Abcb9, ABC-type oligopeptide transporter ABCB9 in Rattus norvegicus

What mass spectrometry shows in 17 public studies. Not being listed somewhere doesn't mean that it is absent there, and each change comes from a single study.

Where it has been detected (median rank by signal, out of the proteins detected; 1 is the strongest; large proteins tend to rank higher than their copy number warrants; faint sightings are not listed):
kidney — #840 of 5300 (2 studies, 420 to 1300)
INS-1 cells — #1900 of 5000 (1 study)
spinal cord — #2300 of 5500 (4 studies, 890 to 3500)
trigeminal ganglion — #2200 of 4800 (1 study)
brain — #2600 of 5500 (2 studies, 610 to 4600)
cerebellar white matter — #2500 of 4900 (1 study)
hippocampus — #3600 of 8000 (3 studies, 2300 to 4100)
lateral septum — #2500 of 3800 (1 study)
medial prefrontal cortex — #3100 of 4500 (1 study)
INS-1E cells — #5100 of 10000 (1 study)
frontal cortex — #4200 of 6700 (1 study)
right atrium — #4000 of 5700 (1 study)

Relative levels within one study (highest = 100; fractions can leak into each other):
fractions of INS-1E cells: membranes 100, whole 38, nucleus 36

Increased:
doxorubicin vs saline [hearts of young Sprague-Dawley rats, males and females pooled]: 2.3× (n=6)

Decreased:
NHE6 knockout vs wild type [hippocampus of 8.5-month-old male rats]: 1.3× (n=7)

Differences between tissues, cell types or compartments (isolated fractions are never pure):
membrane fraction vs total lysate [Rattus norvegicus INS-1E cells]: 2.1× higher (n=3)
testis vs liver, both fresh frozen [Rattus norvegicus]: 2.3× lower (n=4)